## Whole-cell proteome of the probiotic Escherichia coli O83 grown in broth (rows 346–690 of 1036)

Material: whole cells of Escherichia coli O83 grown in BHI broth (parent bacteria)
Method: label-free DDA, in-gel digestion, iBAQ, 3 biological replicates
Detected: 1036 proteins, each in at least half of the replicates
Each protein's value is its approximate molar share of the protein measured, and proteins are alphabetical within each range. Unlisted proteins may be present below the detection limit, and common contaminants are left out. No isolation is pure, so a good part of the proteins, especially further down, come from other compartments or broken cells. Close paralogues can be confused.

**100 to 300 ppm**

| gene | name | known location |
| --- | --- | --- |
| A0A6D2WQ28 |  |  |
| acuI | Probable acrylyl-CoA reductase AcuI | cytoplasm |
| agp | Glucose-1-phosphatase | periplasm |
| ansB | L-asparaginase 2 | periplasm |
| argS | Arginine--tRNA ligase | cytoplasm |
| aroA | 3-phosphoshikimate 1-carboxyvinyltransferase | cytoplasm |
| aroK | Shikimate kinase 1 | cytoplasm |
| carA | Carbamoyl phosphate synthase small chain |  |
| cdd | Cytidine deaminase |  |
| citF | Citrate lyase alpha chain | cytoplasm |
| cspB | Cold shock-like protein CspB | cytoplasm |
| cueO | Multicopper oxidase CueO | periplasm |
| cysJ | Sulfite reductase [NADPH] flavoprotein alpha-component |  |
| cysQ | 3'(2'),5'-bisphosphate nucleotidase CysQ | cell inner membrane |
| cysS | Cysteine--tRNA ligase | cytoplasm |
| dapB | 4-hydroxy-tetrahydrodipicolinate reductase | cytoplasm |
| dcd | dCTP deaminase |  |
| ddlA | D-alanine--D-alanine ligase A | cytoplasm |
| deoA | Thymidine phosphorylase |  |
| epmA | Elongation factor P--(R)-beta-lysine ligase |  |
| erpA | Iron-sulfur cluster insertion protein ErpA |  |
| fabA | 3-hydroxydecanoyl-[acyl-carrier-protein] dehydratase | cytoplasm |
| fabG | 3-oxoacyl-[acyl-carrier-protein] reductase FabG |  |
| fabH | Beta-ketoacyl-[acyl-carrier-protein] synthase III | cytoplasm |
| fdx | 2Fe-2S ferredoxin |  |
| fliD | Flagellar hook-associated protein 2 | secreted and bacterial flagellum |
| fmt | Methionyl-tRNA formyltransferase |  |
| folB | Dihydroneopterin aldolase |  |
| folE | GTP cyclohydrolase 1 |  |
| fruB | Multiphosphoryl transfer protein | cytoplasm |
| ftsE | Cell division ATP-binding protein FtsE | cell inner membrane |
| gabT | 4-aminobutyrate aminotransferase GabT |  |
| galE | UDP-glucose 4-epimerase |  |
| galM | Aldose 1-epimerase | cytoplasm |
| galU | UTP--glucose-1-phosphate uridylyltransferase |  |
| gcvT | Aminomethyltransferase |  |
| ggt | Glutathione hydrolase proenzyme | periplasm |
| glmM | Phosphoglucosamine mutase |  |
| glnB | Nitrogen regulatory protein P-II 1 |  |
| gloC | Hydroxyacylglutathione hydrolase GloC |  |
| glpK | Glycerol kinase |  |
| glyQ | Glycine--tRNA ligase alpha subunit | cytoplasm |
| glyS | Glycine--tRNA ligase beta subunit | cytoplasm |
| gnsB | Protein GnsB |  |
| gntR | HTH-type transcriptional regulator GntR |  |
| grxA | Glutaredoxin 1 |  |
| gshB | Glutathione synthetase |  |
| guaA | GMP synthase [glutamine-hydrolyzing] |  |
| hdhA | 7alpha-hydroxysteroid dehydrogenase |  |
| hisB | Histidine biosynthesis bifunctional protein HisB | cytoplasm |
| hisC | Histidinol-phosphate aminotransferase |  |
| hisG | ATP phosphoribosyltransferase | cytoplasm |
| hisJ | Histidine-binding periplasmic protein | periplasm |
| hisS | Histidine--tRNA ligase | cytoplasm |
| hpf | Ribosome hibernation promoting factor |  |
| infC | Translation initiation factor IF-3 | cytoplasm |
| iscA | Iron-binding protein IscA |  |
| iscS | Cysteine desulfurase IscS | cytoplasm |
| kdgR | HTH-type transcriptional regulator KdgR | cytoplasm |
| lolA | Outer-membrane lipoprotein carrier protein | periplasm |
| lpp | Major outer membrane lipoprotein Lpp | cell outer membrane and secreted |
| lptA | Lipopolysaccharide export system protein LptA | periplasm |
| lpxD | UDP-3-O-(3-hydroxymyristoyl)glucosamine N-acyltransferase |  |
| lysA | Diaminopimelate decarboxylase |  |
| manA | Mannose-6-phosphate isomerase | cytoplasm |
| manX | PTS system mannose-specific EIIAB component | cytoplasm and cell inner membrane |
| mdaB | NADPH:quinone oxidoreductase MdaB | cytoplasm |
| metE | 5-methyltetrahydropteroyltriglutamate--homocysteine methyltransferase |  |
| metG | Methionine--tRNA ligase | cytoplasm |
| mgsA | Methylglyoxal synthase | cytoplasm |
| modA | Molybdate-binding protein ModA | periplasm |
| mpl | UDP-N-acetylmuramate--L-alanyl-gamma-D-glutamyl-meso-2,6-diaminoheptandioate ligase | secreted |
| nagB | Glucosamine-6-phosphate deaminase |  |
| nagD | Ribonucleotide monophosphatase NagD |  |
| nfsA | Oxygen-insensitive NADPH nitroreductase |  |
| nirB | Nitrite reductase (NADH) large subunit |  |
| nmpC | Putative outer membrane porin protein NmpC | cell outer membrane |
| nusB | Transcription antitermination protein NusB |  |
| nusG | Transcription termination/antitermination protein NusG |  |
| ompT | Protease 7 | cell outer membrane |
| ompW | Outer membrane protein W | cell outer membrane |
| oppA | Periplasmic oligopeptide-binding protein OppA | periplasm |
| osmC | Peroxiredoxin OsmC | cytoplasm |
| osmE | Osmotically-inducible putative lipoprotein OsmE | cell inner membrane |
| oxyR | DNA-binding transcriptional dual regulator OxyR |  |
| panC | Pantothenate synthetase | cytoplasm |
| panD | Aspartate 1-decarboxylase | cytoplasm |
| pdxB | Erythronate-4-phosphate dehydrogenase | cytoplasm |
| pepA | Cytosol aminopeptidase |  |
| pepE | Peptidase E | cytoplasm |
| pfkB | ATP-dependent 6-phosphofructokinase isozyme 2 |  |
| pheS | Phenylalanine--tRNA ligase alpha subunit | cytoplasm |
| pliG | Inhibitor of g-type lysozyme | periplasm |
| potD | Spermidine/putrescine-binding periplasmic protein | periplasm |
| ppnP | Pyrimidine/purine nucleoside phosphorylase |  |
| prfB | Peptide chain release factor RF2 | cytoplasm |
| proA | Gamma-glutamyl phosphate reductase | cytoplasm |
| pta | Phosphate acetyltransferase | cytoplasm |
| ptsN | Nitrogen regulatory protein | cytoplasm |
| purE | N5-carboxyaminoimidazole ribonucleotide mutase |  |
| pyrC | Dihydroorotase |  |
| rbsB | Ribose import binding protein RbsB | periplasm |
| rcnB | Nickel/cobalt homeostasis protein RcnB | periplasm |
| ribC | Riboflavin synthase |  |
| rimM | Ribosome maturation factor RimM | cytoplasm |
| seqA | Negative modulator of initiation of replication | cytoplasm |
| solA | N-methyl-L-tryptophan oxidase |  |
| speE | Polyamine aminopropyltransferase | cytoplasm |
| sra | Stationary-phase-induced ribosome-associated protein | cytoplasm |
| sseA | 3-mercaptopyruvate sulfurtransferase | cytoplasm |
| sseB | Protein SseB |  |
| sucC | Succinate--CoA ligase [ADP-forming] subunit beta |  |
| sucD | Succinate--CoA ligase [ADP-forming] subunit alpha |  |
| tdh | L-threonine 3-dehydrogenase | cytoplasm |
| thrS | Threonine--tRNA ligase | cytoplasm |
| tktB | Transketolase 2 |  |
| tusE | Sulfurtransferase TusE | cytoplasm |
| ushA | Protein UshA | periplasm |
| uspD | Universal stress protein D | cytoplasm |
| uxaC | Uronate isomerase |  |
| yahO | Uncharacterized protein YahO | periplasm |
| yajG | Uncharacterized lipoprotein YajG | cell membrane |
| yajL | Protein/nucleic acid deglycase 3 |  |
| ybcJ | Putative RNA-binding protein YbcJ |  |
| ybeL | Uncharacterized protein YbeL |  |
| ybjQ | UPF0145 protein YbjQ |  |
| ycdX | Probable phosphatase YcdX |  |
| ydgH | Protein YdgH |  |
| yfeX | Dye-decolorizing peroxidase YfeX | cytoplasm |
| yghA | Uncharacterized oxidoreductase YghA |  |
| yhfA | Protein YhfA |  |
| yibL | Uncharacterized protein YibL | cytoplasm |
| yicC | Endoribonuclease YicC |  |
| yidA | Sugar phosphatase YidA |  |
| yjbJ | UPF0337 protein YjbJ |  |
| yjdC | HTH-type transcriptional regulator YjdC |  |
| yncE | Uncharacterized protein YncE |  |
| yqfB | N(4)-acetylcytidine amidohydrolase |  |
| yqhD | NADPH-dependent aldehyde reductase YqhD |  |
| yqjD | Uncharacterized protein YqjD | cell inner membrane |

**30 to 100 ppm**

| gene | description |
| --- | --- |
| A0A4S5B3B3 |  |
| accC | Biotin carboxylase |
| acnA | Aconitate hydratase A |
| acnB | Aconitate hydratase B |
| acs | Acetyl-coenzyme A synthetase |
| aidB | Putative acyl-CoA dehydrogenase AidB |
| alaS | Alanine--tRNA ligase |
| amn | AMP nucleosidase |
| argT | Lysine/arginine/ornithine-binding periplasmic protein |
| aroB | 3-dehydroquinate synthase |
| atpF | ATP synthase subunit b |
| atpH | ATP synthase subunit delta |
| azoR | FMN-dependent NADH:quinone oxidoreductase |
| bioB | Biotin synthase |
| bipA | Large ribosomal subunit assembly factor BipA |
| bolA | DNA-binding transcriptional regulator BolA |
| borD | Prophage lipoprotein Bor homolog |
| carB | Carbamoyl phosphate synthase large chain |
| cirA | Colicin I receptor |
| citD | Citrate lyase acyl carrier protein |
| citE | Citrate lyase subunit beta |
| clpX | ATP-dependent Clp protease ATP-binding subunit ClpX |
| copA | Copper-exporting P-type ATPase |
| creA | Protein CreA |
| crp | DNA-binding transcriptional dual regulator CRP |
| cysE | Serine acetyltransferase |
| cysI | Sulfite reductase [NADPH] hemoprotein beta-component |
| cysM | Cysteine synthase B |
| dacC | D-alanyl-D-alanine carboxypeptidase DacC |
| dapE | Succinyl-diaminopimelate desuccinylase |
| dcp | Dipeptidyl carboxypeptidase |
| dcrB | Inner membrane lipoprotein DcrB |
| degQ | Periplasmic pH-dependent serine endoprotease DegQ |
| dhaL | PEP-dependent dihydroxyacetone kinase, ADP-binding subunit DhaL |
| dnaN | Beta sliding clamp |
| dsbC | Thiol:disulfide interchange protein DsbC |
| elaB | Protein ElaB |
| entF | Enterobactin synthase component F |
| fabZ | 3-hydroxyacyl-[acyl-carrier-protein] dehydratase FabZ |
| fbp | Fructose-1,6-bisphosphatase class 1 |
| fhuA | Ferrichrome outer membrane transporter/phage receptor |
| fis | DNA-binding protein Fis |
| folA | Dihydrofolate reductase |
| folX | Dihydroneopterin triphosphate 2'-epimerase |
| fsaA | Fructose-6-phosphate aldolase 1 |
| ftsH | ATP-dependent zinc metalloprotease FtsH |
| glcB | Malate synthase G |
| glgC | Glucose-1-phosphate adenylyltransferase |
| gloA | Lactoylglutathione lyase |
| glpD | Aerobic glycerol-3-phosphate dehydrogenase |
| gltB | Glutamate synthase [NADPH] large chain |
| gmhB | D-glycero-beta-D-manno-heptose-1,7-bisphosphate 7-phosphatase |
| gpmB | Probable phosphoglycerate mutase GpmB |
| gpr | L-glyceraldehyde 3-phosphate reductase |
| gshA | Glutamate--cysteine ligase |
| gss | Bifunctional glutathionylspermidine synthetase/amidase |
| gudD | Glucarate dehydratase |
| gyrA | DNA gyrase subunit A |
| hcxB | Hydroxycarboxylate dehydrogenase B |
| hdeD | Protein HdeD |
| hisD | Histidinol dehydrogenase |
| hscB | Co-chaperone protein HscB |
| hslJ | Heat shock protein HslJ |
| hslU | ATP-dependent protease ATPase subunit HslU |
| iadA | Isoaspartyl dipeptidase |
| ilvC | Ketol-acid reductoisomerase (NADP(+)) |
| ilvD | Dihydroxy-acid dehydratase |
| ilvH | Acetolactate synthase isozyme 3 small subunit |
| kdsD | Arabinose 5-phosphate isomerase KdsD |
| ldcA | Murein tetrapeptide carboxypeptidase |
| lon | Lon protease |
| lpoB | Penicillin-binding protein activator LpoB |
| ltaE | Low specificity L-threonine aldolase |
| macA | Macrolide export protein MacA |
| maeB | NADP-dependent malic enzyme |
| malE | Maltose/maltodextrin-binding periplasmic protein |
| manY | PTS system mannose-specific EIIC component |
| manZ | PTS system mannose-specific EIID component |
| mdoG | Glucans biosynthesis protein G |
| mipA | MltA-interacting protein |
| msrA | Peptide methionine sulfoxide reductase MsrA |
| msrB | Peptide methionine sulfoxide reductase MsrB |
| murA | UDP-N-acetylglucosamine 1-carboxyvinyltransferase |
| murE | UDP-N-acetylmuramoyl-L-alanyl-D-glutamate--2,6-diaminopimelate ligase |
| nadC | Nicotinate-nucleotide pyrophosphorylase [carboxylating] |
| nadE | NH(3)-dependent NAD(+) synthetase |
| nagZ | Beta-hexosaminidase |
| narG | Respiratory nitrate reductase 1 alpha chain |
| narH | Respiratory nitrate reductase 1 beta chain |
| nikA | Nickel-binding periplasmic protein |
| nikR | Nickel-responsive regulator |
| nirD | Nitrite reductase (NADH) small subunit |
| nlpD | Murein hydrolase activator NlpD |
| nsrR | HTH-type transcriptional repressor NsrR |
| nudE | ADP compounds hydrolase NudE |
| nuoE | NADH-quinone oxidoreductase subunit E |
| nuoF | NADH-quinone oxidoreductase subunit F |
| nuoG | NADH-quinone oxidoreductase subunit G |
| pal | Peptidoglycan-associated lipoprotein |
| pdxK | Pyridoxine/pyridoxal/pyridoxamine kinase |
| pdxY | Pyridoxal kinase PdxY |
| pepP | Xaa-Pro aminopeptidase |
| pmbA | Metalloprotease PmbA |
| ppiD | Periplasmic chaperone PpiD |
| proX | Glycine betaine/proline betaine-binding periplasmic protein |
| proXp-y | Multifunctional Ser/Thr-tRNA deacylase ProXp-y |
| pspA | Phage shock protein A |
| pspE | Thiosulfate sulfurtransferase PspE |
| purH | Bifunctional purine biosynthesis protein PurH |
| purU | Formyltetrahydrofolate deformylase |
| pyrF | Orotidine 5'-phosphate decarboxylase |
| queF | NADPH-dependent 7-cyano-7-deazaguanine reductase |
| rbfA | 30S ribosome-binding factor |
| rclA | Probable pyridine nucleotide-disulfide oxidoreductase RclA |
| rdgB | dITP/XTP pyrophosphatase |
| rdgC | Recombination-associated protein RdgC |
| ribA | GTP cyclohydrolase-2 |
| ribD | Riboflavin biosynthesis protein RibD |
| rluC | Ribosomal large subunit pseudouridine synthase C |
| rnb | Exoribonuclease 2 |
| rpoD | RNA polymerase sigma factor RpoD |
| rpsL | Small ribosomal subunit protein uS12 |
| rsmC | Ribosomal RNA small subunit methyltransferase C |
| secD | Protein translocase subunit SecD |
| selA | L-seryl-tRNA(Sec) selenium transferase |
| serA | D-3-phosphoglycerate dehydrogenase |
| slyA | Transcriptional regulator SlyA |
| sspB | Stringent starvation protein B |
| sucA | 2-oxoglutarate dehydrogenase E1 component |
| sufS | Cysteine desulfurase |
| tas | Protein tas |
| tdk | Thymidine kinase |
| tgt | Queuine tRNA-ribosyltransferase |
| thiB | Thiamine-binding periplasmic protein |
| thiE | Thiamine-phosphate synthase |
| thiI | tRNA sulfurtransferase |
| thrC | Threonine synthase |
| tldD | Metalloprotease TldD |
| tolC | Outer membrane protein TolC |
| trpB | Tryptophan synthase beta chain |
| trpE | Anthranilate synthase component 1 |
| trpS | Tryptophan--tRNA ligase |
| truD | tRNA pseudouridine synthase D |
| tsaE | tRNA threonylcarbamoyladenosine biosynthesis protein TsaE |
| tyrB | Aromatic-amino-acid aminotransferase |
| ubiK | Ubiquinone biosynthesis accessory factor UbiK |
| udk | Uridine kinase |
| ung | Uracil-DNA glycosylase |
| uspA | Universal stress protein A |
| uspE | Universal stress protein E |
| uvrA | UvrABC system protein A |
| uxaB | Altronate oxidoreductase |
| uxuB | D-mannonate oxidoreductase |
| wecE | dTDP-4-amino-4,6-dideoxygalactose transaminase |
| yahK | Aldehyde reductase YahK |
| yajC | Sec translocon accessory complex subunit YajC |
| ybaB | Nucleoid-associated protein YbaB |
| ybeZ | PhoH-like protein |
| ybfF | Esterase YbfF |
| ybiS | Probable L,D-transpeptidase YbiS |
| yccX | Acylphosphatase |
| yceD | Large ribosomal RNA subunit accumulation protein YceD |
| yceF | 7-methyl-GTP pyrophosphatase |
| yceH | UPF0502 protein YceH |
| ycfH | Uncharacterized metal-dependent hydrolase YcfH |
| ycfP | UPF0227 protein YcfP |
| ycgL | Protein YcgL |
| yciO | Uncharacterized protein YciO |
| ydbK | Probable pyruvate-flavodoxin oxidoreductase |
| ydcY | Uncharacterized protein YdcY |
| ydjA | Putative NAD(P)H nitroreductase YdjA |
| yeaO | Uncharacterized protein YeaO |
| yebC | Probable transcriptional regulatory protein YebC |
| yeeN | Probable transcriptional regulatory protein YeeN |
| yfcL | Uncharacterized protein YfcL |
| yfdQ | Uncharacterized protein YfdQ |
| yfiL | Uncharacterized protein YfiL |
| yggL | Uncharacterized protein YggL |
| yhaJ | Probable HTH-type transcriptional regulator YhaJ |
| yhbS | Uncharacterized N-acetyltransferase YhbS |
| yhhW | Quercetin 2,3-dioxygenase |
| yibN | Uncharacterized protein YibN |
| yidR | Uncharacterized protein YidR |
| yiiS | UPF0381 protein YiiS |
| yjaG | Uncharacterized protein YjaG |
| yoaB | RutC family protein YoaB |
| ypeA | Acetyltransferase YpeA |
| yqcA | Flavodoxin YqcA |
| yqjC | Protein YqjC |
| yqjG | Glutathionyl-hydroquinone reductase YqjG |
| yrdA | Protein YrdA |
| ytfE | Iron-sulfur cluster repair protein YtfE |
| ytfP | Gamma-glutamylcyclotransferase family protein YtfP |

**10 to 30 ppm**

| gene | description | known location |
| --- | --- | --- |
| A0A6D2W0J9 |  |  |
| bamC | Outer membrane protein assembly factor BamC | cell outer membrane |
| bglX | Periplasmic beta-glucosidase | periplasm |
| corA | Magnesium transport protein CorA | cell inner membrane |
| dcyD | D-cysteine desulfhydrase |  |
| ddlB | D-alanine--D-alanine ligase B | cytoplasm |
| gdhA | NADP-specific glutamate dehydrogenase |  |
| lipA | Lipoyl synthase | cytoplasm |
| nadB | L-aspartate oxidase | cytoplasm |
| pstS | Phosphate-binding protein PstS | periplasm |
| slyX | Protein SlyX |  |
| speD | S-adenosylmethionine decarboxylase proenzyme |  |